# NAT2, Putative N-terminal acetyltransferase 2 in Saccharomyces cerevisiae

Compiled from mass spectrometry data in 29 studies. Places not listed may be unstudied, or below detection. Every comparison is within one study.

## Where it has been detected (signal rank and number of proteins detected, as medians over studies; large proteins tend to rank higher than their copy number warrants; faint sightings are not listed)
• cultured cells  #2100 of 3800 (23 studies, middle half 1700 to 2400)

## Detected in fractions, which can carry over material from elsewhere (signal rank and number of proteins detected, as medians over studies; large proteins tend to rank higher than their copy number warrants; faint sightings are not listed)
• cultured cells, ER membranes, Rtn1 immunoisolation  #360 of 2300 (1 study)
• cultured cells, ER membranes, Elo3 immunoisolation  #370 of 2100 (1 study)
• cultured cells, mitochondria  #490 of 2800 (4 studies, 380 to 770)
• cultured cells, carbonate-washed membranes  #630 of 2900 (1 study)

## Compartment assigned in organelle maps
• mitochondrion (UniProt gives cytoplasm)  yeast cells

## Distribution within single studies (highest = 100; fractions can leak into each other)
• fractions of cultured cells: ER membranes, Rtn1 immunoisolation 100, carbonate-washed membranes 81, crude membranes 38, whole 32
• fractions of cultured cells: 3,000 g pellet 100, 1,000 g pellet 72, 6,000 g pellet 24

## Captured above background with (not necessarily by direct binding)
• Protein A affinity purifications from Saccharomyces cerevisiae mitochondria | Mic60-PA pull-down vs untagged wild-type control | quantified only in Mic60-PA (n=4)
• Psd1-His containing complexes from mitochondria of Saccharomyces cerevisiae | Psd1-His vs untagged wild type | 8.1× (n=4)

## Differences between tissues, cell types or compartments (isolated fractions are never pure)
• Saccharomyces cerevisiae cells expressing Elo3 bait grown in SCD complete medium | Elo3-isolated ER membranes vs whole cell lysate | 6.2× higher (n=3)
• Saccharomyces cerevisiae cells expressing Rtn1 bait grown in SCD complete medium | Rtn1-isolated ER membranes vs whole cell lysate | 5.8× higher (n=3)